Title: Hmgxb3 (HMG box domain containing 3), Mus musculus

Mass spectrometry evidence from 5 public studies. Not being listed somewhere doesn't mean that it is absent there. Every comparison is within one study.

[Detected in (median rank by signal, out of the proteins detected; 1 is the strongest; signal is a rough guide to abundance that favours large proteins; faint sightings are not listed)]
  spinal cord stem cell cultures | no. 2900 of 4900 (1 study)
  embryonic stem cells | no. 4500 of 7200 (1 study)
  CD8+ T cells | no. 5200 of 7900 (1 study)

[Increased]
  48 h of epiblast-like cell induction vs untreated, in mouse embryonic stem cells (E14TG2a) differentiated towards epiblast-like cells: 2x (n=4)
  72 h of epiblast-like cell induction vs untreated, in mouse embryonic stem cells (E14TG2a) differentiated towards epiblast-like cells: 3.5x (n=4)

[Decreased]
  LPS + IL-4 stimulation vs naive, in primary B cells from mouse lymph nodes, activated in culture: quantified only in naive (n=3)
  GATA-2 -77 enhancer mutant vs wild type, in FACS-sorted blood progenitor cells from mice: 1.6x (n=3)